Plasmodium falciparum PF3D7_1325300 Uncharacterized protein

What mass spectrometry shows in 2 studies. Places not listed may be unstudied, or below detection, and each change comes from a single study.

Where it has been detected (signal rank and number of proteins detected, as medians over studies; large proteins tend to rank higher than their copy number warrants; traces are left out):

- stage V gametocytes	rank 690 of 2300 (1 study)

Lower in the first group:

- GID2 knockout vs wild type [Plasmodium falciparum parasites in cultured human red blood cells, whole cell lysate]: 1.9-fold (n=5)
- DPL deletion vs wild type, day 6 [Plasmodium falciparum IGP2 gametocytes in cultured human red blood cells]: 6.2-fold (n=4)
- DPL deletion vs wild type, day 9 [Plasmodium falciparum IGP2 gametocytes in cultured human red blood cells]: 6.2-fold (n=4)
- DPL deletion vs wild type, day 12 [Plasmodium falciparum IGP2 gametocytes in cultured human red blood cells]: 10-fold (n=4)